CROT (Peroxisomal carnitine O-octanoyltransferase) in Homo sapiens

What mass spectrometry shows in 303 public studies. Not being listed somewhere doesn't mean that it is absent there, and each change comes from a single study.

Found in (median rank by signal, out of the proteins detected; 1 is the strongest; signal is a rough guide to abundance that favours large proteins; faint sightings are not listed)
• prostate tumor orthograft (Homo sapiens with Mus musculus); #670 of 3000 (1 study)
• N/TERT-1 keratinocytes; #1300 of 6900 (1 study)
• HBLAK cells; #880 of 2400 (1 study)
• iPSC-derived endothelial cells; #1500 of 6700 (1 study)
• MCF7 and T47D cells; #1600 of 7400 (1 study)
• RT-112 cells; #1000 of 2600 (1 study)
• BT-20 cells; #1600 of 6000 (2 studies, 1400 to 1700)
• jejunal enterocytes; #1700 of 6200 (1 study)
• urothelial cells; #1900 of 7500 (1 study)
• MDA-MB-415 cells; #1400 of 4000 (1 study)
• urothelial cells (Homo sapiens with BK polyomavirus); #1900 of 7500 (1 study)
• dental pulp stem cells; #1500 of 4400 (1 study)
• Hs 766T cells; #1200 of 2700 (1 study)
• MRC-5 cells; #1800 of 5900 (1 study)
• amnion; #1100 of 2100 (1 study)
• NCI-H292 cells; #1100 of 2000 (1 study)
• LGG275 astrocytoma cells; #1800 of 5300 (1 study)
• mammary epithelial and breast cancer cell lines; #1600 of 4300 (1 study)
• MRC-5 cells (Homo sapiens with Simian adenovirus Y25 with Severe acute respiratory syndrome coronavirus 2); #1900 of 5900 (1 study)
• placenta barrier model; #2100 of 7000 (1 study)
• proximal tubular epithelial cells; #2000 of 6400 (1 study)
• organotypic epidermis; #2200 of 6700 (1 study)
• HBEC3-KT cells; #1800 of 4600 (1 study)
• skin organoid epidermis; #2300 of 7100 (1 study)
• prostate cancer cells; #2700 of 9600 (1 study)
• 22Rv1 cells; #2100 of 6000 (4 studies, 1400 to 3700)
• choroid plexus organoids; #2200 of 6300 (1 study)
• bronchial epithelial cells; #1800 of 3700 (1 study)
• jejunal mucosa; #2400 of 6400 (1 study)
• hepatocytes; #1900 of 4100 (7 studies, 1600 to 2500)
• HFFF2 cells (Homo sapiens with Human betaherpesvirus 5); #2400 of 6800 (1 study)
• pericytes; #2400 of 6500 (1 study)
• kidney tubulointerstitium; #2500 of 6800 (1 study)
• induced neurons; #2700 of 8100 (2 studies, 1700 to 3700)
• BT-474 cells; #2400 of 6100 (3 studies, 2000 to 5200)
• OV231 cells; #2600 of 7200 (1 study)
• A-498 cells; #2700 of 7400 (1 study)
• valve interstitial cells; #2700 of 7600 (1 study)
• iPSC-derived astrocytes; #2400 of 6000 (2 studies, 1900 to 3000)
• blastocyst; #2400 of 5800 (1 study)
• Hs 578T cells; #2400 of 5500 (1 study)
• placenta; #1600 of 2500 (1 study)
• pericytes (Homo sapiens with Human immunodeficiency virus 1 with Severe acute respiratory syndrome coronavirus 2); #2600 of 6500 (1 study)
• pericytes (Homo sapiens with Severe acute respiratory syndrome coronavirus 2); #2600 of 6500 (1 study)
• retinal pigment epithelium; #2800 of 7100 (1 study)
• MCF7 cells; #2800 of 6600 (9 studies, middle half 2600 to 4400)
• renal proximal tubular epithelial cells; #3000 of 7500 (1 study)
• kidney; #2800 of 6400 (1 study)
• synovial membrane; #2900 of 7000 (1 study)
• liver; #2400 of 4900 (14 studies, middle half 2000 to 2700)
• renal proximal tubular epithelial cells (Homo sapiens with BK polyomavirus); #3000 of 7500 (1 study)
• HFFF2 cells; #2900 of 6700 (1 study)
• cerebral organoids; #2900 of 6800 (3 studies, 1200 to 5000)
• primary hepatocytes; #2600 of 5400 (2 studies, 2200 to 3000)
• Huh1 cells; #2700 of 5900 (2 studies, 2200 to 3200)
• low-grade serous ovarian cancer cells; #2100 of 3400 (1 study)
• cultured breast cell line; #3000 of 6900 (1 study)
• hepatocyte spheroids; #2000 of 3200 (3 studies, 1900 to 2200)
• differentiated neural progenitor cells; #2800 of 5900 (1 study)
• pancreatic cancer cells; #2300 of 4000 (1 study)
• breast tumor; #2500 of 4600 (3 studies, 1500 to 4700)
• astrocytes; #2800 of 5600 (1 study)
• kidney tubular epithelial cells; #3600 of 9200 (1 study)
• diffuse intrinsic pontine glioma cells; #2400 of 4100 (1 study)
• sperm; #3100 of 6800 (2 studies, 2600 to 3700)
• glioblastoma cells; #3200 of 6800 (4 studies, 1800 to 3200)
• T47D cells; #2900 of 5600 (3 studies, 2000 to 4400)
• head and neck squamous cell carcinoma tumor; #3700 of 9200 (1 study)
• kidney cortex; #3100 of 6200 (1 study)
• nasal epithelium ALI culture; #2600 of 4300 (1 study)
• K029A cells; #3200 of 6600 (1 study)
• nasal epithelium ALI culture (Homo sapiens with Severe acute respiratory syndrome coronavirus 2); #2600 of 4300 (1 study)
• epidermis of skin equivalent; #2400 of 3700 (1 study)
• adrenal gland; #3100 of 6300 (1 study)
• coronary artery smooth muscle cells; #2500 of 4000 (1 study)
• astrocytes (Homo sapiens with Severe acute respiratory syndrome coronavirus 2); #3000 of 5600 (1 study)
• keratinocytes; #2700 of 4600 (2 studies, 2500 to 2900)
• stratum corneum; #2400 of 3500 (1 study)
• astrocytes (Homo sapiens with Human immunodeficiency virus 1 with Severe acute respiratory syndrome coronavirus 2); #3000 of 5600 (1 study)
• kidney tubules; #2800 of 5000 (1 study)
• fibroblasts (Homo sapiens with human cytomegalovirus); #3300 of 6600 (1 study)
• granulosa cells; #2800 of 4600 (1 study)
• A549 cells (Homo sapiens with Simian adenovirus Y25 with Severe acute respiratory syndrome coronavirus 2); #3300 of 6400 (1 study)
• cancer-associated fibroblasts; #3400 of 6700 (2 studies, 2400 to 4300)
• heart left ventricle; #3000 of 5500 (1 study)
• LNCaP cells; #3300 of 6300 (5 studies, 2600 to 3600)
• 1321N1 cells; #4300 of 11000 (1 study)
• DKFZ-BT66 cells; #3200 of 5700 (1 study)
• ovarian clear cell carcinoma cells; #3300 of 6100 (1 study)
• iPSC-derived astrocytes (Homo sapiens with JC polyomavirus); #3700 of 7600 (1 study)
• EA.hy926 cells; #3800 of 7900 (2 studies, 3400 to 4100)
• SCC13 cells; #2800 of 4400 (1 study)
• HSMM-C3 cells; #2800 of 4100 (1 study)
• intestinal organoid monolayers (Homo sapiens with microbial community); #3400 of 6300 (1 study)
• SUM159PT cells; #3300 of 6000 (4 studies, 2300 to 3800)
• GSC456 glioblastoma stem cells; #3600 of 7000 (1 study)
• urinary bladder; #2900 of 4600 (1 study)
• Huh7 cells; #4300 of 9800 (3 studies, 4000 to 5100)
• hTERT RPE-1 cells; #3800 of 7800 (2 studies, 2700 to 5000)
• Flp-In T-REx 293 cells; #4000 of 8300 (1 study)
• SK-BR-3 cells; #3300 of 5600 (1 study)
• OE33 cells; #3200 of 5500 (1 study)
• anterior lens capsule; #3200 of 5500 (1 study)
• esophagus; #3400 of 6000 (1 study)
• HFFF-TERT fibroblasts (Homo sapiens with Human betaherpesvirus 5); #3900 of 7800 (1 study)
• RH36 cells; #2900 of 4300 (1 study)
• iPSC-derived cortical neurons; #3300 of 5500 (2 studies, 2700 to 3800)
• OCI-Ly1 cells; #3900 of 7900 (1 study)
• Ishikawa cells; #3600 of 6800 (1 study)
• articular chondrocytes; #3800 of 7200 (1 study)
• PC-3 cells; #3700 of 6900 (5 studies, 3000 to 4100)
• A549 cells (Homo sapiens with Influenza A virus); #4200 of 8800 (2 studies, 3600 to 4800)
• cortical organoids; #3300 of 5500 (2 studies, 3100 to 3600)
• iPSC-derived retinal pigment epithelium; #3900 of 7600 (1 study)
• DKFZ-BT40 cells; #3400 of 5600 (1 study)
• LM2 cells; #3900 of 7400 (1 study)
• prostate cancer organoids; #3900 of 7100 (1 study)
• myotubes; #3200 of 4800 (1 study)
• MFM223 and MDA-MB-231 cells; #3900 of 6900 (1 study)
• HepG2 cells; #4200 of 8200 (9 studies, middle half 3600 to 5000)
• intestinal epithelial cell monolayers; #3500 of 5500 (1 study)
• iPSC-derived macrophages; #4500 of 9100 (1 study)
• HEK293 cells; #4100 of 7700 (12 studies, middle half 3800 to 5000)
• MCF10A cells; #3900 of 6800 (4 studies, 2800 to 4900)
• BJ-5ta cells; #3800 of 6400 (1 study)
• midbrain organoids; #3800 of 6300 (1 study)
• lung; #4200 of 7800 (2 studies, 2600 to 5700)
• MDA-MB-468 cells; #4300 of 8200 (2 studies, 3800 to 4900)
• H1299 cells; #4200 of 7500 (2 studies, 3900 to 4400)
• NCI-H929 cells; #4400 of 8500 (1 study)
• fibroblasts (Homo sapiens with Human betaherpesvirus 5); #4000 of 6900 (1 study)
• VCaP cells; #3800 of 6300 (2 studies, 2700 to 4900)
• SNU-387 cells; #3900 of 6300 (2 studies, 3200 to 4500)
• A549 cells; #4200 of 7400 (13 studies, middle half 3400 to 4600)
• NALM-6 cells; #4400 of 8100 (1 study)
• cervical squamous cell carcinoma cells; #3900 of 6300 (1 study)
• metastatic pancreatic ductal adenocarcinoma tumor; #4100 of 7000 (1 study)
• mammary xenograft tumor (Homo sapiens with Mus musculus); #4400 of 8100 (1 study)
• dermal fibroblasts; #3700 of 5800 (2 studies, 3600 to 3900)
• D283 Med cells; #4800 of 9600 (1 study)
• induced hepatocytes; #3800 of 5900 (1 study)
• patient-derived tumoroids; #4000 of 6600 (1 study)
• OVCAR-8 cells; #4000 of 6600 (1 study)
• CD4+ T cells; #4400 of 7700 (1 study)
• mesangial cells; #4100 of 6800 (1 study)
• kidney endothelial cells; #4600 of 8500 (1 study)
• MDA-MB-231-LM2 cells; #3700 of 5600 (1 study)
• Jurkat cells; #4400 of 7700 (1 study)
• iPSC-derived myoblasts; #3800 of 5700 (1 study)
• SK-MEL-28 cells; #5200 of 11000 (1 study)
• SCaBER cells; #3700 of 5400 (1 study)
• fibroblasts (Homo sapiens with Murine respirovirus); #4300 of 7300 (1 study)
• HUVEC-CS cells; #3900 of 5900 (1 study)
• HFFF-TERT fibroblasts (Homo sapiens with human cytomegalovirus); #3900 of 5800 (1 study)
• liver spheroids; #3900 of 5900 (1 study)
• HT-1080 cells; #4700 of 8500 (2 studies, 4700 to 4800)
• TIG-3 cells; #4200 of 6700 (1 study)
• breast; #3900 of 5900 (1 study)
• liver endothelial cells; #4800 of 8400 (1 study)
• NB1 cells; #4800 of 8300 (2 studies, 3500 to 6100)
• ARPE-19 cells; #4800 of 8300 (1 study)
• MDA-MB-231 cells; #3900 of 5700 (5 studies, 1700 to 5600)
• Flp-In 293 cells; #4600 of 7700 (1 study)
• OV81.2 cells; #4500 of 7200 (1 study)
• thoracic aorta; #4400 of 6800 (1 study)
• germinal vesicle oocytes; #4100 of 6000 (1 study)
• MM.1S cells; #4800 of 8300 (1 study)
• A431 cells; #4800 of 8000 (2 studies, 4400 to 5100)
• fibroblasts; #4500 of 7000 (2 studies, 4400 to 4600)
• RC-K8 cells; #4700 of 7800 (1 study)
• SH-SY5Y cells; #5000 of 8600 (6 studies, 4200 to 5900)
• cholangiocytes; #4600 of 7500 (1 study)
• cardiac endothelial cells; #4900 of 8400 (1 study)
• HaCaT cells; #5200 of 9000 (2 studies, 5000 to 5400)
• mesenchymal stem cells; #4300 of 6300 (1 study)
• GAMG cells; #4600 of 7000 (2 studies, 4500 to 4700)
• AsPC-1 cells; #4600 of 6700 (1 study)
• hepatic stellate cells; #4500 of 6400 (1 study)
• iPSC-derived neural cells; #5100 of 8300 (1 study)
• osteoblasts; #4700 of 7100 (1 study)
• HaCaT cells (Homo sapiens with Human alphaherpesvirus 1); #4600 of 6600 (1 study)
• A375 cells; #4800 of 7100 (2 studies, 4000 to 5500)
• pancreatic tumor; #5200 of 8200 (2 studies, 5100 to 5200)
• brain endothelial cells; #5300 of 8500 (1 study)
• endothelial colony forming cells; #5200 of 8300 (1 study)
• OVCAR-3 cells; #5300 of 8700 (2 studies, 4400 to 6300)
• prefrontal cortex; #5300 of 8500 (1 study)
• lymphoma cell lines; #5500 of 9100 (1 study)
• HEK293T cells; #5100 of 7700 (8 studies, middle half 4500 to 5300)
• KCNR cells; #5400 of 8700 (1 study)
• foreskin fibroblasts; #4900 of 7200 (1 study)
• bone marrow mesenchymal stem cells; #4900 of 7100 (1 study)
• giant cell tumor of bone cells; #4900 of 7000 (1 study)
• MEL202 R625G-DEG cells; #5300 of 7900 (1 study)
• 1BR3-hTERT cells; #5100 of 7400 (1 study)
• lung endothelial cells; #5500 of 8500 (1 study)
• PANC-1 cells; #5500 of 8400 (3 studies, 4100 to 5600)
• T-REx-293 cells; #5700 of 8900 (1 study)
• SW480 cells; #5700 of 8800 (2 studies, 5100 to 6400)
• LS180 cells; #6500 of 11000 (1 study)
• HEK293 Flp-In cells; #5900 of 8400 (1 study)
• HUVEC; #6000 of 8900 (2 studies, 5600 to 6400)
• U2OS cells; #6200 of 9300 (2 studies, 5900 to 6500)
• embryoid bodies; #6200 of 9000 (1 study)

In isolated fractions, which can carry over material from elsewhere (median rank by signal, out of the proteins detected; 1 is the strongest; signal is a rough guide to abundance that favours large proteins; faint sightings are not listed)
• cerebral cortex, sarkosyl-insoluble fraction; #220 of 1800 (1 study)
• PC-3 cells, membranes; #510 of 4600 (1 study)
• glioblastoma cells, mitochondria-associated membranes; #2000 of 7500 (1 study)

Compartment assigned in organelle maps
• peroxisome; MRC-5 cells, fibroblasts, HEK293 cells

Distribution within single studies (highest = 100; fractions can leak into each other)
• upper aerodigestive tract cancer cell lines 100, central nervous system cancer cell lines 93, prostate cancer cell lines 68, biliary tract cancer cell lines 65, down to haematopoietic and lymphoid cancer cell lines 22
• SK-BR-3 cells 100, HCC1954 cells 89, LCC2 cells 65, MCF7 cells 53, down to HCC1187 cells 29
• CAL-51 cells 100, HCC38 cells 46, BT-20 cells 42, MDA-MB-157 cells 42, down to HCC1419 cells 28
• SUM185PE cells 100, MDA-MB-231 cells 22, MDA-MB-468 cells 21, HCC1937 cells 18, down to HCC2157 cells 14
• hepatocytes 100, hepatic stellate cells 36, liver sinusoidal endothelial cells 7, Kupffer cells 5
• G-361 cells 100, SK-MEL-1 cells 53, SH-4 cells 40, SK-MEL-3 cells 37, down to A375 cells 31
• COG-LL-332h cells 100, MOLT-17 cells 87, PEER cells 84, BE-13 cells 80, down to SUP-B15 cells 22
• iPSC-derived endothelial cells 100, HUVEC 12, induced pluripotent stem cells 3
• CAL-33 cells 100, HEK293T cells 47, SK-N-AS cells 33, Jurkat cells 30
• HuH-1 cells 100, PLC/PRF/5 cells 49, SNU-387 cells 41, Huh7 cells 30, down to SNU-182 cells 7
• A549 cells 100, LNCaP cells 49, HepG2 cells 48, GAMG cells 27, down to MCF7 cells 3
• HuH-1 cells 100, PLC/PRF/5 cells 48, SNU-387 cells 41, Huh7 cells 30, down to SNU-182 cells 7
• GIN31 cells membranes 100, GIN8 cells membranes 88, GIN28 cells membranes 30, astrocytes membranes 26

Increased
• human A1847 ovarian cancer cells | dBET6-resistant vs parental | 120x (n=4)
• human A1847 ovarian cancer cells | thalidomide-degrader-resistant vs parental | 3x (n=4)
• human A375 melanoma cells | riboflavin-deficient vs 1 µM riboflavin medium, 96 h | 1.6x (n=5)
• human A375 melanoma cells | riboflavin-deficient vs 1 µM riboflavin medium, 144 h | 2.2x (n=5)
• human A549 lung adenocarcinoma cells | bleomycin (60 ug/mL, 72 h) vs DMSO control | 2.2x (n=5)
• human A549 lung carcinoma cells | cisplatin vs dimethylformamide vehicle | 1.8x (n=5)
• primary human brain microvascular endothelial cells expanded in culture | 100 µM paraquat (24 h) vs untreated | 3.1x (n=3)
• 10-week cortical organoids differentiated from human induced pluripotent stem cells vs human induced pluripotent stem cells (UCLiOO017-A-1 line) | cortical organoids (IDMA medium) vs undifferentiated iPSCs | quantified only in IDMA organoid (n=3)
• 10-week cortical organoids differentiated from human induced pluripotent stem cells vs human induced pluripotent stem cells (UCLiOO017-A-1 line) | cortical organoids (BrainPhys medium) vs undifferentiated iPSCs | quantified only in BrainPhys organoid (n=3)
• embryoid bodies differentiated from human hi12 iPSCs vs human hi12 induced pluripotent stem cells | embryoid bodies vs iPSCs | 2.7x (n=3)
• embryoid bodies differentiated from human HS980 embryonic stem cells vs human HS980 embryonic stem cells | embryoid body differentiation vs undifferentiated stem cells | 1.7x (n=3)
• human GSC456 glioblastoma stem cells | YRDC knockdown vs control knockdown, both in high threonine medium | 1.5x (n=4)
• human HEK293 cells | COX6B1 knockout vs wild type | 2.3x (n=3)
• human HEK293 cells | ATP5F1B knockout vs wild type | 2.2x (n=3)
• human Huh7 hepatoma cells | MERS-CoV infection (24 h) vs mock | 1.3x (n=3)
• NP-40-soluble fraction of human IMR90 lung fibroblasts | replicative senescent vs proliferative, both ATP-supplemented | 1.7x (n=4)
• total lysate of human IMR90 lung fibroblasts | replicative senescent vs proliferative | 1.6x (n=4)
• induced hepatocytes differentiated from human iPSCs in culture vs human induced pluripotent stem cells | induced hepatocytes vs iPSCs, both control | quantified only in iHep control (n=5)
• human hiPSC-derived Ngn2-induced neurons vs human hiPSCs | Ngn2-induced neurons (18 days) vs hiPSCs | 180x (n=2)
• H9 human embryonic stem cells differentiating into induced neurons by NGN2 induction | day 4 vs day 0 of neuronal differentiation | 1.9x (n=2)
• H9 human embryonic stem cells differentiating into induced neurons by NGN2 induction | day 6 vs day 0 of neuronal differentiation | 2.9x (n=2)
• H9 human embryonic stem cells differentiating into induced neurons by NGN2 induction | day 8 vs day 0 of neuronal differentiation | 4x (n=2)
• H9 human embryonic stem cells differentiating into induced neurons by NGN2 induction | day 10 vs day 0 of neuronal differentiation | 5.2x (n=2)
• H9 human embryonic stem cells differentiating into induced neurons by NGN2 induction | day 12 vs day 0 of neuronal differentiation | 4.7x (n=2)
• human iPSC-derived cardiomyocytes | day 60 vs day 5 of maturation, cTnC D65A mutant | quantified only in D65A day 60 flat (n=3)
• human iPSC-derived endothelial cells vs human induced pluripotent stem cells | iPSC-derived endothelial cells (day 21) vs undifferentiated iPSCs | 36x (n=3)
• human induced pluripotent stem cells differentiated into keratinocytes in culture | day 17 of differentiation vs day 0 | 8x (n=5)
• human induced pluripotent stem cells differentiated into keratinocytes in culture | passage 0 vs day 17 of differentiation | 2x (n=5)
• human Ff-I01 iPSCs differentiated into hepatocyte-like cells in 2D culture | day 4 of differentiation vs day 0 iPSCs | 1.7x (n=2)
• human Ff-I01 iPSCs differentiated into hepatocyte-like cells in 2D culture | day 7 of differentiation vs day 0 iPSCs | 6.7x (n=3)
• human Ff-I01 iPSCs differentiated into hepatocyte-like cells in 2D culture | day 9 of differentiation vs day 0 iPSCs | 3.6x (n=3)
• human Ff-I01 iPSCs differentiated into hepatocyte-like cells in 2D culture | day 11 of differentiation vs day 0 iPSCs | 1.9x (n=3); this study has 3 more such comparisons
• human jejunal enteroids derived from adult stem cells | basal-out suspension culture vs Matrigel culture, both in differentiation medium for 6 days | 3.6x (n=4)
• human jejunal enteroids derived from adult stem cells | apical-out suspension culture vs Matrigel culture, both in differentiation medium for 6 days | 9.8x (n=4)
• human MCF-7 breast cancer cells | FGF2 (24 h) vs control | 2.6x (n=3)
• human MCF-7 breast cancer cells | FGF4 (24 h) vs control | 3.1x (n=3)
• human MDA-MB-231 breast cancer cells | palbociclib (7 days) vs DMSO, in serum-containing medium | 1.3x (n=2)
• human MDA-MB-231 triple-negative breast cancer cells | radioresistant vs parental (radiosensitive) | 4.6x (n=3)
• human PANC-1 pancreatic cancer cells | RMC-7977 (168 h) vs DMSO | 1.7x (n=3)
• pancreatic cells differentiated in vitro from human embryonic stem cell line HUES8 | day 59 duct-like organoids vs day 13 pancreatic progenitors | 2.5x (n=3)
• human RC-K8 lymphoma cell clones | ZNF217 knockout vs wild type | 1.8x (n=4)
• human ReNcell neural stem cells differentiated into neurons | day 3 vs day 0 of neuronal induction, 2D culture | 1.9x (n=2)
• human ReNcell neural stem cells differentiated into neurons | day 8 vs day 0 of neuronal induction, 2D culture | 3.9x (n=2)
• human ReNcell neural stem cells differentiated into neurons | day 18 vs day 0 of neuronal induction, 2D culture | 4.9x (n=2)
• human ReNcell neural stem cells differentiated into neurons | day 8 vs day 0 of neuronal induction, 3D culture | 2.5x (n=2)
• human ReNcell neural stem cells differentiated into neurons | day 18 vs day 0 of neuronal induction, 3D culture | 3.1x (n=2)
• in vitro differentiated human SGBS adipocytes | 10 µM TBBPA vs DMSO (8 days) | 1.5x (n=4)
• human SH-SY5Y neuroblastoma cells | heterozygous USP7 knockout vs wild type, undifferentiated | 4.5x (n=3)
• human SH-SY5Y neuroblastoma cells | FT671 vs DMSO, undifferentiated | 2.2x (n=3)
• human SH-SY5Y neuroblastoma cells | retinoic acid then retinoic acid plus TPA in 10% FBS for 6 days vs undifferentiated | 1.5x (n=3)
• human SH-SY5Y neuroblastoma cells | differentiation for 10 days vs undifferentiated, wild type | 1.8x (n=3)
• intact dorsal forebrain-enriched telencephalic organoids grown from human H9 embryonic stem cells | day 120 vs day 90 | 1.7x (n=3)
• human U251 glioblastoma cells under continuous temozolomide treatment | temozolomide for 10 days vs untreated | 1.6x (n=5)

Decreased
• human 22Rv1 prostate cancer cells | long-term zinc treatment vs untreated | 8.6x (n=3)
• human C3A hepatocellular carcinoma cells | 3D culture vs 2D culture | 2.6x (n=3)
• human Caco-2 cells | TNFa-mix vs untreated | 2.1x (n=6)
• CT5-3hTERT cancer-associated fibroblast spheroids | everolimus vs DMSO | 1.5x (n=3)
• cultured human cells (FamC set) | Torin vs DMSO | 1.4x (n=4)
• human Hep3B hepatoma cells with endogenous PNPLA3 (HiBiT-tagged) | PNPLA3-I148M vs wild-type PNPLA3 | 1.4x (n=8)
• human Hep3B hepatoma cells with endogenous PNPLA3 (HiBiT-tagged) | PNPLA3-I148M vs wild-type PNPLA3, both treated with oleic acid for 16 h | 1.3x (n=8)
• ileal biopsies from patients with Crohn's disease | ulcer edge vs paired non-involved tissue | 1.9x (n=8)
• early-stage non-small cell lung cancer tumours | large cell neuroendocrine carcinoma vs adenocarcinoma | 1.4x (n=10)
• human MCF10A cells | TGF-β1 (10 days) vs untreated | 1.4x (n=2)
• human MDA-MB-231 triple-negative breast cancer cells | TR-57 (150 nM, 48 h) vs DMSO vehicle | 1.7x (n=11)
• human OE33 oesophageal adenocarcinoma cells | radioresistant OE33R vs parental radiosensitive OE33P | 3.4x (n=4)
• laser-microdissected cells from formalin-fixed prostate tissue of a patient with signet ring cell carcinoma | signet ring carcinoma cells vs non-cancerous epithelial cells | 3.2x (n=3)
• human RPE1 cells arrested in G1 with palbociclib | palbociclib 6 days vs 2 days | 1.3x (n=3)
• human SU-DHL-6 diffuse large B cell lymphoma cells | EZH2 inhibitor vs DMSO | 1.6x (n=4)
• human SU-DHL-6 diffuse large B cell lymphoma cells | DOT1L inhibitor plus EZH2 inhibitor vs DMSO | 2.3x (n=4)
• human SW620 colorectal adenocarcinoma cells vs human SW480 colorectal adenocarcinoma cells | SW620 vs SW480 cells | 1.6x (n=3)

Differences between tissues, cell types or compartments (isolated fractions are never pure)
• extracellular vesicles isolated by density gradient from postmortem brain tissue of individuals with Alzheimer's disease | density fraction 7 (mitochondria-enriched EVs) vs fraction 4 (endo-lysosomal-enriched EVs) | 3.6x higher (n=8)
• Homo sapiens CD4+ T cells | membrane/organelle fraction vs cytosol, resting cells | 1.4x higher (n=3)
• Homo sapiens | foreskin fibroblasts vs HS980 embryonic stem cells | 3.3x higher (n=3)
• Homo sapiens | hepatic stellate cells vs hepatocytes | 2.6x lower (n=3)
• sorted cells of the IDH1-mutant astrocytoma-derived line LGG275 after growth factor withdrawal | CD44-negative GLAST-negative oligodendrocyte-like cells vs CD44-positive GLAST-positive astrocyte-like cells | 2.8x lower (n=3)
• Homo sapiens | liver sinusoidal endothelial cells vs hepatocytes | 15x lower (n=3)